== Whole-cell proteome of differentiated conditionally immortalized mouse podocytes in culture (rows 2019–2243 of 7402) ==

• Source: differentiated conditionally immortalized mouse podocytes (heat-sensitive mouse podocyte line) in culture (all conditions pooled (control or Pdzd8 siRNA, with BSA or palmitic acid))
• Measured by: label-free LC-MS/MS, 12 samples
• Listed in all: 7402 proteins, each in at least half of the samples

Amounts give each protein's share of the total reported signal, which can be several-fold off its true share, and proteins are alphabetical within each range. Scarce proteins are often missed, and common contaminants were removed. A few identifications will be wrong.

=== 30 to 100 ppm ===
• Abraxas2
• Acp1
• Acsl5
• Actr10
• Adam17
• Akr1c13
• Alad
• Alg2
• Amdhd2
• Anapc2
• Anapc4
• Ank2
• Anks3
• Ano10
• Aplp2
• Aqr
• Arap1
• Arhgap21
• Arhgef11
• Arhgef28
• Arid1b
• Arih1
• Arl3
• Arvcf
• Atp5pd
• Bcap31
• Bloc1s3
• Bloc1s4
• Cab39
• Camsap3
• Cc2d1a
• Ccdc50
• Cdc42bpa
• Clcn5
• Clns1a
• Clptm1
• Cmas
• Cmtr1
• Cog4
• Col4a5
• Cops3
• Cpsf1
• Cpt1a
• Cryzl1
• Csad
• Ctnna2
• Ctnnal1
• Cyld
• Dapk3
• Ddx23
• Ddx39a
• Ddx46
• Dennd4c
• Denr
• Dhrs1
• Dhx29
• Dhx38
• Diaph1
• Dis3
• Dkc1
• Dkk3
• Dlg5
• Dnaaf5
• Dnajc1
• Dnase2
• Dock5
• Drap1
• Dync2h1
• Eif2b3
• Eif2b5
• Emc7
• Endod1
• Eogt
• Epha4
• Epn2
• Erlec1
• Exosc10
• Far1
• Fblim1
• Fech
• Fn3krp
• Fnbp1
• Fto
• Gbp2
• Gdap2
• Gfpt1
• Gfus
• Gnai3
• Gne
• Gopc
• Gprc5c
• Grsf1
• Gspt1
• Gtf2f2
• Hdgfl2
• Hip1r
• Hmga1
• Hmgcs1
• Hnrnph3
• Hs1bp3
• Idh3b
• Ik
• Il6st
• Inpp1
• Irf2bp2
• Itga9
• Kif1b
• Klc4
• Kyat3
• Lactb
• Lactb2
• Lrrc40
• Lyn
• Mad1l1
• Magoh
• Man1b1
• Manf
• Map2k2
• Map4k4
• Mapk8ip3
• Met
• Metap2
• Mms19
• Mmut
• Mpp2
• Mrto4
• Mthfd1l
• Mylk
• Myo5a
• Nagk
• Nasp
• Nbas
• Nek9
• Nfs1
• Nit1
• Nmnat3
• Nmral1
• Nr3c1
• Ociad1
• Ostf1
• Otud6b
• Paip1
• Pdcd4
• Pds5b
• Pelo
• Pfkp
• Pggt1b
• Pik3c3
• Plcb3
• Plcg1
• Plekhf1
• Plpp3
• Plxnb1
• Ppp1r2
• Ppp2r5a
• Prkaa2
• Prpf40a
• Psph
• Pten
• Ptprm
• Pum1
• Q6PIU9 Uncharacterized protein FLJ45252 homolog
• Q8C3W1 Uncharacterized protein C1orf198 homolog
• Rab23
• Rabep1
• Rad50
• Rbm15
• Rbpms
• Rchy1
• Relch
• Renbp
• Rida
• Rps15
• Rptor
• Rrm1
• RtcA
• Safb2
• Scarf2
• Scube3
• Sec62
• Sephs1
• Sidt2
• Slc25a20
• Slc33a1
• Slc39a7
• Slc4a4
• Slk
• Smarce1
• Spg21
• Sqstm1
• Ssr4
• Supt6h
• Synrg
• Taok1
• Tap2
• Tex264
• Thumpd1
• Thumpd3
• Tial1
• Tmed5
• Tmem214
• Top3b
• Tpcn1
• Trappc8
• Trim16
• Trim56
• Trmt1l
• Ttc1
• Tubgcp2
• Tulp3
• Twsg1
• Ublcp1
• Ubxn1
• Upf2
• Usp15
• Usp19
• Vps18
• Vps26b
• Vps39
• Wdr26
• Wdr37
• Wdr82
• Ylpm1
• Zfand1
• Znfx1